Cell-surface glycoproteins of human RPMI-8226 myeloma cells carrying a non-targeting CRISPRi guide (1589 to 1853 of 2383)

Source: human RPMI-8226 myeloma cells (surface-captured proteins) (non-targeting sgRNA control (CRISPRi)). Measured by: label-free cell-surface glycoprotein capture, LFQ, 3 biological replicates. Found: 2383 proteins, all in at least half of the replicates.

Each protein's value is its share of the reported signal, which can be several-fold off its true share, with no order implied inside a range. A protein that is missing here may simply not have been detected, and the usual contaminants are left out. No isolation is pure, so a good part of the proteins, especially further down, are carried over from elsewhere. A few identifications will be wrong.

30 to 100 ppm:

| Gene | Accession | Protein | Known location |
| --- | --- | --- | --- |
| ABT1 | Q9ULW3 | Activator of basal transcription 1 | nucleus and nucleolus |
| ACIN1 | Q9UKV3 | Apoptotic chromatin condensation inducer in the nucleus | nucleus and nucleoplasm |
| ACTL6A | O96019 | Actin-like protein 6A | nucleus |
| AGPAT3 | Q9NRZ7 | 1-acyl-sn-glycerol-3-phosphate acyltransferase gamma | endoplasmic reticulum and nucleus |
| AGRN | O00468 | Agrin | secreted and extracellular space |
| AQR | O60306 | RNA helicase aquarius | nucleus and nucleoplasm |
| ARHGEF1 | Q92888 | Rho guanine nucleotide exchange factor 1 | cytoplasm and membrane |
| ARMT1 | Q9H993 | Damage-control phosphatase ARMT1 |  |
| ATP6V0A2 | Q9Y487 | V-type proton ATPase 116 kDa subunit a 2 | cell membrane and endosome membrane |
| BOLA2 | Q9H3K6 | BolA-like protein 2 | cytoplasm and nucleus |
| BYSL | Q13895 | Bystin | cytoplasm and nucleus |
| CARM1 | Q86X55 | Histone-arginine methyltransferase CARM1 | nucleus and cytoplasm |
| CCDC90B | Q9GZT6 | Coiled-coil domain-containing protein 90B, mitochondrial | mitochondrion |
| CD9 | P21926 | CD9 antigen | cell membrane and membrane |
| CHERP | Q8IWX8 | Calcium homeostasis endoplasmic reticulum protein | cytoplasm and perinuclear region |
| COG1 | Q8WTW3 | Conserved oligomeric Golgi complex subunit 1 | Golgi |
| CPT2 | P23786 | Carnitine O-palmitoyltransferase 2, mitochondrial | mitochondrion |
| CRTAP | O75718 | Cartilage-associated protein | secreted and extracellular space |
| CSK | P41240 | Tyrosine-protein kinase CSK | cytoplasm and cell membrane |
| CXADR | P78310 | Coxsackievirus and adenovirus receptor | cell membrane and basolateral cell membrane |
| DDX51 | Q8N8A6 | ATP-dependent RNA helicase DDX51 | nucleus and nucleolus |
| DMD | P11532 | Dystrophin | cell membrane and sarcolemma |
| EIF3M | Q7L2H7 | Eukaryotic translation initiation factor 3 subunit M | cytoplasm |
| ELMO1 | Q92556 | Engulfment and cell motility protein 1 | cytoplasm and cell membrane |
| EMC10 | Q5UCC4 | ER membrane protein complex subunit 10 | endoplasmic reticulum and secreted |
| ETF1 | P62495 | Eukaryotic peptide chain release factor subunit 1 | cytoplasm |
| FTSJ3 | Q8IY81 | pre-rRNA 2'-O-ribose RNA methyltransferase FTSJ3 | nucleus and nucleolus |
| FYTTD1 | Q96QD9 | UAP56-interacting factor | nucleus and nucleoplasm |
| G6PD | P11413 | Glucose-6-phosphate 1-dehydrogenase | cytoplasm and cytosol |
| GALNT6 | Q8NCL4 | Polypeptide N-acetylgalactosaminyltransferase 6 | Golgi |
| GLYR1 | Q49A26 | Cytokine-like nuclear factor N-PAC | nucleus and chromosome |
| GSPT1 | P15170 | Eukaryotic peptide chain release factor GTP-binding subunit ERF3A |  |
| GSTK1 | Q9Y2Q3 | Glutathione S-transferase kappa 1 | peroxisome |
| HNRNPH2 | P55795 | Heterogeneous nuclear ribonucleoprotein H2 | nucleus and nucleoplasm |
| INTS1 | Q8N201 | Integrator complex subunit 1 | nucleus |
| KCNA2 | P16389 | Potassium voltage-gated channel subfamily A member 2 | cell membrane and membrane |
| KIDINS220 | Q9ULH0 | Kinase D-interacting substrate of 220 kDa | membrane and late endosome |
| L2HGDH | Q9H9P8 | L-2-hydroxyglutarate dehydrogenase, mitochondrial | mitochondrion |
| MAP2K3 | P46734 | Dual specificity mitogen-activated protein kinase kinase 3 |  |
| MBOAT1 | Q6ZNC8 | Membrane-bound glycerophospholipid O-acyltransferase 1 | endoplasmic reticulum |
| MRPL19 | P49406 | Large ribosomal subunit protein bL19m | mitochondrion |
| MRPL21 | Q7Z2W9 | Large ribosomal subunit protein bL21m | mitochondrion |
| MRPS9 | P82933 | Small ribosomal subunit protein uS9m | mitochondrion |
| MRS2 | Q9HD23 | Magnesium transporter MRS2 homolog, mitochondrial | mitochondrion |
| MTHFD2 | P13995 | Bifunctional methylenetetrahydrofolate dehydrogenase/cyclohydrolase, mitochondrial | mitochondrion |
| NACA | Q13765 | Nascent polypeptide-associated complex subunit alpha | cytoplasm and nucleus |
| NCBP1 | Q09161 | Nuclear cap-binding protein subunit 1 | nucleus and cytoplasm |
| NDUFA7 | O95182 | NADH dehydrogenase [ubiquinone] 1 alpha subcomplex subunit 7 | mitochondrion |
| NDUFAF2 | Q8N183 | NADH dehydrogenase [ubiquinone] 1 alpha subcomplex assembly factor 2 | mitochondrion |
| NDUFB1 | O75438 | NADH dehydrogenase [ubiquinone] 1 beta subcomplex subunit 1 | mitochondrion |
| NDUFB6 | O95139 | NADH dehydrogenase [ubiquinone] 1 beta subcomplex subunit 6 | mitochondrion |
| NELFB | Q8WX92 | Negative elongation factor B | nucleus |
| NHERF1 | O14745 | Na(+)/H(+) exchange regulatory cofactor NHE-RF1 | cytoplasm and apical cell membrane |
| NIPSNAP3A | Q9UFN0 | Protein NipSnap homolog 3A | cytoplasm and cytosol |
| NOL9 | Q5SY16 | Polynucleotide 5'-hydroxyl-kinase NOL9 | nucleus and nucleolus |
| NOM1 | Q5C9Z4 | Nucleolar MIF4G domain-containing protein 1 | nucleus and nucleolus |
| NPM3 | O75607 | Nucleoplasmin-3 | nucleus and nucleolus |
| NRAS/HRAS | P01111 | GTPase NRas | cell membrane and Golgi |
| OTUB1 | Q96FW1 | Ubiquitin thioesterase OTUB1 | cytoplasm |
| PAF1 | Q8N7H5 | RNA polymerase II-associated factor 1 homolog | nucleus |
| PELP1 | Q8IZL8 | Proline-, glutamic acid- and leucine-rich protein 1 | nucleus and nucleolus |
| PITRM1 | Q5JRX3 | Presequence protease, mitochondrial | mitochondrion |
| POLR2H | P52434 | DNA-directed RNA polymerases I, II, and III subunit RPABC3 | nucleus and nucleolus |
| PON2 | Q15165 | Serum paraoxonase/arylesterase 2 | membrane |
| PPP2CA/PPP2CB | P67775 | Serine/threonine-protein phosphatase 2A catalytic subunit alpha isoform | cytoplasm and nucleus |
| PPP6R1 | Q9UPN7 | Serine/threonine-protein phosphatase 6 regulatory subunit 1 | cytoplasm |
| PTPRK | Q15262 | Receptor-type tyrosine-protein phosphatase kappa | cell junction and adherens junction |
| PYGB | P11216 | Glycogen phosphorylase, brain form |  |
| RAB18 | Q9NP72 | Ras-related protein Rab-18 | endoplasmic reticulum and Golgi |
| RALA | P11233 | Ras-related protein Ral-A | cell membrane and cleavage furrow |
| RARS2 | Q5T160 | Probable arginine--tRNA ligase, mitochondrial | mitochondrion |
| RB1 | P06400 | Retinoblastoma-associated protein | nucleus and cytoplasm |
| REEP5 | Q00765 | Receptor expression-enhancing protein 5 | endoplasmic reticulum and sarcoplasmic reticulum membrane |
| ROR1 | Q01973 | Inactive tyrosine-protein kinase transmembrane receptor ROR1 | membrane and cell projection |
| RSRC1 | Q96IZ7 | Serine/Arginine-related protein 53 | nucleus and cytoplasm |
| SAFB | Q15424 | Scaffold attachment factor B1 | nucleus |
| SART1 | O43290 | U4/U6.U5 tri-snRNP-associated protein 1 | nucleus |
| SCRIB | Q14160 | Protein scribble homolog | cell membrane and cell junction |
| SIN3A | Q96ST3 | Paired amphipathic helix protein Sin3a | nucleus and nucleolus |
| SLAMF6 | Q96DU3 | SLAM family member 6 | cell membrane |
| SLC12A4 | Q9UP95 | Solute carrier family 12 member 4 | cell membrane |
| SLC22A23 | A1A5C7 | Solute carrier family 22 member 23 | membrane |
| SLC30A7 | Q8NEW0 | Zinc transporter 7 | Golgi and cytoplasmic vesicle |
| SLC43A2 | Q8N370 | Large neutral amino acids transporter small subunit 4 | cell membrane and basolateral cell membrane |
| SLCO4A1 | Q96BD0 | Solute carrier organic anion transporter family member 4A1 | cell membrane |
| SPNS1 | Q9H2V7 | Protein spinster homolog 1 | lysosome and mitochondrion |
| SRSF1 | Q07955 | Serine/arginine-rich splicing factor 1 | cytoplasm and nucleus |
| SYVN1 | Q86TM6 | E3 ubiquitin-protein ligase synoviolin | endoplasmic reticulum |
| TES | Q9UGI8 | Testin | cytoplasm and cell junction |
| TFIP11 | Q9UBB9 | Tuftelin-interacting protein 11 | cytoplasm and nucleus |
| THNSL1 | Q8IYQ7 | Threonine synthase-like 1 |  |
| THOC1 | Q96FV9 | THO complex subunit 1 | nucleus and nucleoplasm |
| TIMM23/TIMM23B | O14925 | Mitochondrial import inner membrane translocase subunit Tim23 | mitochondrion |
| TMEM109 | Q9BVC6 | Voltage-gated monoatomic cation channel TMEM109 | nucleus and endoplasmic reticulum |
| TNFRSF8 | P28908 | Tumor necrosis factor receptor superfamily member 8 | cell membrane and cytoplasm |
| UTP11 | Q9Y3A2 | Probable U3 small nucleolar RNA-associated protein 11 | nucleus and nucleolus |
| WRNIP1 | Q96S55 | ATPase WRNIP1 | nucleus and cytoplasm |
| YWHAB | P31946 | 14-3-3 protein beta/alpha | cytoplasm and melanosome |

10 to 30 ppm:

| Symbol | Accession | Description | Known location |
| --- | --- | --- | --- |
| ABHD16A | O95870 | Phosphatidylserine lipase ABHD16A | membrane |
| AGPS | O00116 | Alkyldihydroxyacetonephosphate synthase, peroxisomal | peroxisome |
| ANO9 | A1A5B4 | Anoctamin-9 | cell membrane and endoplasmic reticulum |
| AP3S1 | Q92572 | AP-3 complex subunit sigma-1 | Golgi and cytoplasmic vesicle membrane |
| ASCC3 | Q8N3C0 | Activating signal cointegrator 1 complex subunit 3 | nucleus and cytoplasm |
| ATAD1 | Q8NBU5 | Outer mitochondrial transmembrane helix translocase | mitochondrion and peroxisome |
| ATL2 | Q8NHH9 | Atlastin-2 | endoplasmic reticulum |
| ATP2C1 | P98194 | Calcium-transporting ATPase type 2C member 1 | Golgi |
| ATP6AP2 | O75787 | Renin receptor | endoplasmic reticulum and lysosome |
| ATXN10 | Q9UBB4 | Ataxin-10 | cytoplasm and perinuclear region |
| ATXN2L | Q8WWM7 | Ataxin-2-like protein | membrane and cytoplasm |
| AURKB | Q96GD4 | Aurora kinase B | nucleus and chromosome |
| B4GALNT1 | Q00973 | Beta-1,4 N-acetylgalactosaminyltransferase 1 | Golgi |
| BAG2 | O95816 | BAG family molecular chaperone regulator 2 |  |
| BLVRA | P53004 | Biliverdin reductase A | cytoplasm and cytosol |
| BTK | Q06187 | Tyrosine-protein kinase BTK | cytoplasm and cell membrane |
| BZW2 | Q9Y6E2 | eIF5-mimic protein 1 | cytoplasm |
| C2CD5 | Q86YS7 | C2 domain-containing protein 5 | cytoplasmic vesicle membrane and cytoplasm |
| CABLES1 | Q8TDN4 | CDK5 and ABL1 enzyme substrate 1 | nucleus and cytoplasm |
| CADM4 | Q8NFZ8 | Cell adhesion molecule 4 | membrane |
| CAPZA2 | P47755 | F-actin-capping protein subunit alpha-2 |  |
| CASK | O14936 | Peripheral plasma membrane protein CASK | nucleus and cytoplasm |
| CCAR1 | Q8IX12 | Cell division cycle and apoptosis regulator protein 1 | cytoplasm and perinuclear region |
| CCPG1 | Q9ULG6 | Cell cycle progression protein 1 | cytoplasmic granule membrane |
| CD37 | P11049 | Leukocyte antigen CD37 | cell membrane |
| CDC5L | Q99459 | Cell division cycle 5-like protein | nucleus and cytoplasm |
| CHORDC1 | Q9UHD1 | Cysteine and histidine-rich domain-containing protein 1 |  |
| CLIC4 | Q9Y696 | Chloride intracellular channel protein 4 | cytoplasm and cytoskeleton |
| CNDP2 | Q96KP4 | Cytosolic non-specific dipeptidase | cytoplasm |
| COASY | Q13057 | Bifunctional coenzyme A synthase | cytoplasm and mitochondrion |
| COPS6 | Q7L5N1 | COP9 signalosome complex subunit 6 | nucleus and cytoplasm |
| CPSF1 | Q10570 | Cleavage and polyadenylation specificity factor subunit 1 | nucleus and nucleoplasm |
| CRNKL1 | Q9BZJ0 | Crooked neck-like protein 1 | nucleus |
| CXCR4 | P61073 | C-X-C chemokine receptor type 4 | cell membrane and cell junction |
| DDX28 | Q9NUL7 | Probable ATP-dependent RNA helicase DDX28 | nucleus and mitochondrion |
| DDX47 | Q9H0S4 | Probable ATP-dependent RNA helicase DDX47 | nucleus and nucleolus |
| DIP2B | Q9P265 | Disco-interacting protein 2 homolog B | cell projection and dendrite |
| DNAAF5 | Q86Y56 | Dynein axonemal assembly factor 5 | cytoplasm and dynein axonemal particle |
| DRG1 | Q9Y295 | Developmentally-regulated GTP-binding protein 1 | nucleus and cytoplasm |
| DSP | P15924 | Desmoplakin | cell junction and desmosome |
| EHD4 | Q9H223 | EH domain-containing protein 4 | early endosome membrane and recycling endosome membrane |
| ETFDH | Q16134 | Electron transfer flavoprotein-ubiquinone oxidoreductase, mitochondrial | mitochondrion |
| EXOC2 | Q96KP1 | Exocyst complex component 2 | midbody and midbody ring |
| FDXR | P22570 | NADPH:adrenodoxin oxidoreductase, mitochondrial | mitochondrion |
| FUCA1 | P04066 | Tissue alpha-L-fucosidase | lysosome |
| FUT6/FUT3/FUT5 | P51993 | 4-galactosyl-N-acetylglucosaminide 3-alpha-L-fucosyltransferase FUT6 | Golgi and secreted |
| G3BP2 | Q9UN86 | Ras GTPase-activating protein-binding protein 2 | cytoplasm and stress granule |
| GBF1 | Q92538 | Golgi-specific brefeldin A-resistance guanine nucleotide exchange factor 1 | Golgi and endoplasmic reticulum |
| GEMIN4 | P57678 | Gem-associated protein 4 | cytoplasm and nucleus |
| GLB1 | P16278 | Beta-galactosidase | lysosome and cytoplasm |
| GNPAT | O15228 | Dihydroxyacetone phosphate acyltransferase | peroxisome |
| GPATCH4 | Q5T3I0 | G patch domain-containing protein 4 |  |
| GRPEL1 | Q9HAV7 | GrpE protein homolog 1, mitochondrial | mitochondrion |
| HDHD5 | Q9BXW7 | Haloacid dehalogenase-like hydrolase domain-containing 5 |  |
| HIGD1A | Q9Y241 | HIG1 domain family member 1A, mitochondrial | mitochondrion |
| HNRNPAB | Q99729 | Heterogeneous nuclear ribonucleoprotein A/B | nucleus and cytoplasm |
| HSD17B8 | Q92506 | (3R)-3-hydroxyacyl-CoA dehydrogenase | mitochondrion |
| HSDL2 | Q6YN16 | Hydroxysteroid dehydrogenase-like protein 2 | peroxisome and mitochondrion |
| IL10RB | Q08334 | Interleukin-10 receptor subunit beta | membrane |
| IMP4 | Q96G21 | U3 small nucleolar ribonucleoprotein protein IMP4 | nucleus and nucleolus |
| INTS3 | Q68E01 | Integrator complex subunit 3 | nucleus and cytoplasm |
| KIF2A | O00139 | Kinesin-like protein KIF2A | cytoplasm and cytoskeleton |
| KTN1 | Q86UP2 | Kinectin | endoplasmic reticulum |
| LANCL1 | O43813 | Glutathione S-transferase LANCL1 | cytoplasm and cell membrane |
| LAS1L | Q9Y4W2 | Ribosomal biogenesis protein LAS1L | nucleus and nucleolus |
| LSR | Q86X29 | Lipolysis-stimulated lipoprotein receptor | cell membrane and cell junction |
| LTN1 | O94822 | E3 ubiquitin-protein ligase listerin | cytoplasm and cytosol |
| LYAR | Q9NX58 | Cell growth-regulating nucleolar protein | nucleus and nucleolus |
| MBD2 | Q9UBB5 | Methyl-CpG-binding domain protein 2 | nucleus and chromosome |
| MBNL1/MBNL2/MBNL3 | Q9NR56 | Muscleblind-like protein 1 | nucleus and cytoplasm |
| METTL13 | Q8N6R0 | eEF1A lysine and N-terminal methyltransferase | cytoplasm and nucleus |
| MGAT5 | Q09328 | Alpha-1,6-mannosylglycoprotein 6-beta-N-acetylglucosaminyltransferase A | Golgi and secreted |
| MLH1 | P40692 | DNA mismatch repair protein Mlh1 | nucleus and chromosome |
| MLKL | Q8NB16 | Mixed lineage kinase domain-like protein | cytoplasm and cell membrane |
| MMS19 | Q96T76 | MMS19 nucleotide excision repair protein homolog | nucleus and cytoplasm |
| MMUT | P22033 | Methylmalonyl-CoA mutase, mitochondrial | mitochondrion and cytoplasm |
| MRPL22 | Q9NWU5 | Large ribosomal subunit protein uL22m | mitochondrion |
| MRPL24 | Q96A35 | Large ribosomal subunit protein uL24m | mitochondrion |
| MRPS18B | Q9Y676 | Small ribosomal subunit protein mS40 | mitochondrion |
| MRPS2 | Q9Y399 | Small ribosomal subunit protein uS2m | mitochondrion |
| MRPS23 | Q9Y3D9 | Small ribosomal subunit protein mS23 | mitochondrion |
| MSTO1 | Q9BUK6 | Protein misato homolog 1 | mitochondrion and cytoplasm |
| MTHFD1L | Q6UB35 | Monofunctional C1-tetrahydrofolate synthase, mitochondrial | mitochondrion |
| MTX1 | Q13505 | Metaxin-1 | membrane and mitochondrion |
| MYO1D | O94832 | Unconventional myosin-Id | cytoplasm and perikaryon |
| NASP | P49321 | Nuclear autoantigenic sperm protein | cytoplasm and nucleus |
| NCAPD3 | P42695 | Condensin-2 complex subunit D3 | nucleus |
| NCAPG2 | Q86XI2 | Condensin-2 complex subunit G2 | nucleus |
| NEK7 | Q8TDX7 | Serine/threonine-protein kinase Nek7 | nucleus and cytoplasm |
| NENF | Q9UMX5 | Neudesin | secreted and extracellular space |
| NFS1 | Q9Y697 | Cysteine desulfurase | mitochondrion and cytoplasm |
| NSUN5 | Q96P11 | 28S rRNA (cytosine-C(5))-methyltransferase | nucleus and nucleolus |
| NUBP2 | Q9Y5Y2 | Cytosolic Fe-S cluster assembly factor NUBP2 | nucleus and cytoplasm |
| NUP153 | P49790 | Nuclear pore complex protein Nup153 | nucleus and nuclear pore complex |
| OAT | P04181 | Ornithine aminotransferase, mitochondrial | mitochondrion |
| P3H1 | Q32P28 | Prolyl 3-hydroxylase 1 | endoplasmic reticulum and secreted |
| P4HA1 | P13674 | Prolyl 4-hydroxylase subunit alpha-1 | endoplasmic reticulum |
| PDCD1 | Q15116 | Programmed cell death protein 1 | cell membrane |
| PIGG | Q5H8A4 | GPI ethanolamine phosphate transferase 2, catalytic subunit | endoplasmic reticulum |
| PKP2 | Q99959 | Plakophilin-2 | nucleus and cell junction |
| PLA2G4A | P47712 | Cytosolic phospholipase A2 | cytoplasm and Golgi |
| PLD3 | Q8IV08 | 5'-3' exonuclease PLD3 | endoplasmic reticulum and lysosome |
| POR | P16435 | NADPH--cytochrome P450 reductase | endoplasmic reticulum |
| PRKAR2A | P13861 | cAMP-dependent protein kinase type II-alpha regulatory subunit | cytoplasm and cell membrane |
| PRPF4 | O43172 | U4/U6 small nuclear ribonucleoprotein Prp4 | nucleus |
| PSMD7 | P51665 | 26S proteasome non-ATPase regulatory subunit 7 |  |
| PSMD8 | P48556 | 26S proteasome non-ATPase regulatory subunit 8 |  |
| PSPC1 | Q8WXF1 | Paraspeckle component 1 | nucleus and nucleolus |
| PTGES3 | Q15185 | Prostaglandin E synthase 3 | cytoplasm |
| PTPN1 | P18031 | Tyrosine-protein phosphatase non-receptor type 1 | endoplasmic reticulum |
| PTPRJ | Q12913 | Receptor-type tyrosine-protein phosphatase eta | cell membrane and cell projection |
| PUM1 | Q14671 | Pumilio homolog 1 | cytoplasm and p-body |
| RAB29 | O14966 | Ras-related protein Rab-7L1 | cell membrane and cytoplasm |
| RAB30 | Q15771 | Ras-related protein Rab-30 | membrane and Golgi |
| RABL3 | Q5HYI8 | Rab-like protein 3 |  |
| RAP2C | Q9Y3L5 | Ras-related protein Rap-2c | cytoplasm and recycling endosome membrane |
| RBM22 | Q9NW64 | Pre-mRNA-splicing factor RBM22 | nucleus and cytoplasm |
| RBM28 | Q9NW13 | RNA-binding protein 28 | nucleus and nucleolus |
| RCC1 | P18754 | Regulator of chromosome condensation | nucleus and chromosome |
| RCL1 | Q9Y2P8 | RNA 3'-terminal phosphate cyclase-like protein | nucleus and nucleolus |
| RFTN1 | Q14699 | Raftlin | cell membrane and cytoplasm |
| RHOA/RHOC | P61586 | Transforming protein RhoA | cell membrane and cytoplasm |
| RPL36AL | Q969Q0 | Ribosomal protein eL42-like | cytoplasm |
| RPS19 | P39019 | Small ribosomal subunit protein eS19 | cytoplasm and nucleus |
| RPS6KA1 | Q15418 | Ribosomal protein S6 kinase alpha-1 | nucleus and cytoplasm |
| RRP1B | Q14684 | Ribosomal RNA processing protein 1 homolog B | nucleus and nucleolus |
| RRP9 | O43818 | U3 small nucleolar RNA-interacting protein 2 | nucleus and nucleolus |
| SAP18 | O00422 | Histone deacetylase complex subunit SAP18 | nucleus and cytoplasm |
| SAR1A | Q9NR31 | Small COPII coat GTPase SAR1A | endoplasmic reticulum and Golgi |
| SARS1 | P49591 | Serine--tRNA ligase, cytoplasmic | cytoplasm and nucleus |
| SEPTIN2 | Q15019 | Septin-2 | cytoplasm and cytoskeleton |
| SERBP1 | Q8NC51 | SERPINE1 mRNA-binding protein 1 | cytoplasm and nucleus |
| SF3B4 | Q15427 | Splicing factor 3B subunit 4 | nucleus |
| SKIC8 | Q9GZS3 | Superkiller complex protein 8 | nucleus and cytoplasm |
| SLC1A3 | P43003 | Excitatory amino acid transporter 1 | cell membrane |
| SLC25A25 | Q6KCM7 | Mitochondrial adenyl nucleotide antiporter SLC25A25 | mitochondrion |
| SLC25A40 | Q8TBP6 | Mitochondrial glutathione transporter SLC25A40 | mitochondrion |
| SLC27A4 | Q6P1M0 | Long-chain fatty acid transport protein 4 | endoplasmic reticulum |
| SLC9A6 | Q92581 | Sodium/hydrogen exchanger 6 | endosome membrane and recycling endosome membrane |
| SPPL2B | Q8TCT7 | Signal peptide peptidase-like 2B | cell membrane and Golgi |
| STAT2 | P52630 | Signal transducer and activator of transcription 2 | cytoplasm and nucleus |
| STIM1 | Q13586 | Stromal interaction molecule 1 | cell membrane and endoplasmic reticulum |
| STX4 | Q12846 | Syntaxin-4 | cell membrane and cell projection |
| STXBP3 | O00186 | Syntaxin-binding protein 3 | cytoplasm and cytosol |
| TBL3 | Q12788 | Transducin beta-like protein 3 | nucleus and nucleolus |
| TELO2 | Q9Y4R8 | Telomere length regulation protein TEL2 homolog | cytoplasm and membrane |
| TMEM87B | Q96K49 | Transmembrane protein 87B | Golgi |
| TOR1B | O14657 | Torsin-1B | endoplasmic reticulum and nucleus |
| TOR3A | Q9H497 | Torsin-3A | cytoplasm and endoplasmic reticulum |
| TRNT1 | Q96Q11 | CCA tRNA nucleotidyltransferase 1, mitochondrial | mitochondrion and cytoplasm |
| TTLL12 | Q14166 | Tubulin--tyrosine ligase-like protein 12 | cytoplasm and midbody |
| TXNDC11 | Q6PKC3 | Thioredoxin domain-containing protein 11 | endoplasmic reticulum |
| TXNL1 | O43396 | Thioredoxin-like protein 1 | cytoplasm and nucleus |
| UBE2G2 | P60604 | Ubiquitin-conjugating enzyme E2 G2 | endoplasmic reticulum and lipid droplet |
| UBE2L6 | O14933 | Ubiquitin/ISG15-conjugating enzyme E2 L6 |  |
| UBE3C | Q15386 | Ubiquitin-protein ligase E3C |  |
| UBLCP1 | Q8WVY7 | Ubiquitin-like domain-containing CTD phosphatase 1 | nucleus |
| UCHL5 | Q9Y5K5 | Ubiquitin carboxyl-terminal hydrolase isozyme L5 | cytoplasm and nucleus |
| UFSP2 | Q9NUQ7 | Ufm1-specific protease 2 | endoplasmic reticulum and cytoplasm |
| WDR18 | Q9BV38 | WD repeat-containing protein 18 | nucleus and nucleolus |
| WDR3 | Q9UNX4 | WD repeat-containing protein 3 | nucleus and nucleolus |
| XPNPEP3 | Q9NQH7 | Xaa-Pro aminopeptidase 3 | mitochondrion and cytoplasm |
| YBX1 | P67809 | Y-box-binding protein 1 | cytoplasm and nucleus |
| YIPF4 | Q9BSR8 | Protein YIPF4 | Golgi |
| ZC3H11A | O75152 | Zinc finger CCCH domain-containing protein 11A | nucleus |
| ZC3H18 | Q86VM9 | Zinc finger CCCH domain-containing protein 18 | nucleus |
| ZNF207 | O43670 | BUB3-interacting and GLEBS motif-containing protein ZNF207 | nucleus and chromosome |